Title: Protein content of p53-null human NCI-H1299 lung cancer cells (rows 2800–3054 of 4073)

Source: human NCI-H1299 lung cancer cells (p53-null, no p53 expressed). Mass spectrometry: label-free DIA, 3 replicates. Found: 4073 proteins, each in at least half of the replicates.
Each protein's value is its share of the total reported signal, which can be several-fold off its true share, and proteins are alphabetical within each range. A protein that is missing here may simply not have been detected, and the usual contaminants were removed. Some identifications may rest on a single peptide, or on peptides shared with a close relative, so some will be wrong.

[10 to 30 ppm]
AACS
AAGAB
AAMP
AAR2
AARS2
ABHD16A
ACSS2
ADI1
ADSS1
ALDH16A1
ALKBH6
ANK2
ANPEP
ARL2BP
ARMC1
ARMC6
ARMCX3
ATAD3B
ATG9A
ATL2
ATP2C1
ATP6V0A1
ATP6V1C1
AUH
AURKB
B3GAT3
BAG5
BCAR3
BTN2A1
BUB1B
C8orf82
CCN1
CD40
CD46
CDC27
CDCA3
CDKAL1
CFAP36
CHD1
CHTOP
COQ9
CSRP2
CST3
CTBP2
CUL5
CWF19L1
DCK
DHCR7
DHX57
DNAJC17
DNAJC3
DYNC2I2
ECT2
EDC3
EIPR1
ELP2
EMC3
EOGT
EPN2
ESF1
ETHE1
EXOC2
EXOC3
EXOC4
FAM120B
FAM3C
FHL1
FHL2
FUCA1
GALK2
GALM
GATC
GBA1
GCA
GID8
GINS2
GLB1
GNA13
GOLPH3
GPKOW
GTF3C3
H1-0
HECTD1
HK2
HSF1
IKBKG
IMP4
IPO11
IPO8
ITGA2
ITPR3
ITPRID2
KIF11
LAMB1
LAMC1
LANCL2
LDAH
LEMD2
LIN7C
LLGL1
LMCD1
LPCAT4
LRRC57
LTN1
LZTFL1
MAGT1
MAP3K20
MCAT
MLKL
MMTAG2
MOB4
MRPL13
MRPS11
MSTO1
MTA1
MTA3
MTFP1
MTPAP
MZT2B
NABP2
NADK2
NDUFA6
NDUFB8
NDUFS4
NDUFS6
NEDD4L
NFKB1
NHSL1
NOL3
NOSIP
NUP107
OSBPL11
OSBPL9
P3H3
PALM
PAPSS1
PDCD11
PDCD2
PDS5B
PELO
PEX19
PGM2L1
PHF14
PHF23
PHLDA2
PIGK
PITPNC1
PLBD1
PLEKHG4
POFUT2
POLA2
POLR2H
POLR2J/POLR2J2/POLR2J3
POLR2M
POMP
PPAN
PPP1R9B
PPP3R1
PRCP
PREPL
PRKAB1
PRKCA
PTGR2
PUM1
QTRT2
RAB27B
RABGAP1L
RABGEF1
RABGGTB
RABL6
RACGAP1
RALA
RASA1
RBM10
RBM17
RBM27
RER1
RHOG
RILPL1
RING1
RIOX1
RNF20
RNF213
RPAP1
RRAGC/RRAGD
SCPEP1
SEC23B
SERINC1
SH3BGRL
SHPK
SIN3A
SLC12A2
SLC25A1
SMAP
SMNDC1
SNX17
SNX4
SOAT1
SPATS2
SPC25
SPOUT1
SPRYD4
SPTLC2
STAM
STRBP
STX10
STXBP3
SUMF2
SYF2
SYMPK
TAF7
TAF9
TAP1
TARS2
TBC1D4
TBL2
TFB2M
THAP11
TIMM10
TIMM23
TMA16
TMEM167A
TMEM263
TMEM68
TNPO2
TOM1L1
TOR1B
TOR4A
TPRKB
TRPT1
TRRAP
TSEN34
TUSC2
TXLNG
UBA5
UBASH3B
UBE4A
UBR5
ULK3
USP19
USP9X
UTP20
VAMP7
VCPIP1
VIPAS39
VPS16
VPS25
VPS50
WDR26
WDR33
WDR4
WDR55
WTAP
ZC3HC1
ZGPAT